## Rattus norvegicus Tk1 (Thymidine kinase) [M0RCX2]

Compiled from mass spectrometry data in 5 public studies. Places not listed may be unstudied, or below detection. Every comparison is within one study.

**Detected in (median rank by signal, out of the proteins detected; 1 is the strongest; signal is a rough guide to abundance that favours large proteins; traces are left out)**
- RCS cells  #1400 of 3400 (1 study)
- R28 cells  #2600 of 4200 (1 study)
- heart primordium  #5000 of 7200 (1 study)

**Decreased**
- 3 days of differentiation vs undifferentiated myoblasts — membrane-enriched fraction of rat L6 myoblast cell line differentiated into myotubes — 2.3x (n=3)
- 7-day myotubes vs undifferentiated myoblasts — membrane-enriched fraction of rat L6 myoblast cell line differentiated into myotubes — 2.7x (n=3)
- Torin1 vs untreated, wild type — rat RCS chondrosarcoma cells — 2.5x (n=4)
- Torin1 vs untreated, Fam134a knockout — rat RCS chondrosarcoma cells — 2.5x (n=4)
- Torin1 vs untreated, Tex264 knockout — rat RCS chondrosarcoma cells — 1.6x (n=4)

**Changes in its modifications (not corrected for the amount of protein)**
- S13 phosphorylation (P27158): cyclosporine A (3 days) vs saline vehicle — kidney of Wistar rats — 1.6x higher (n=4)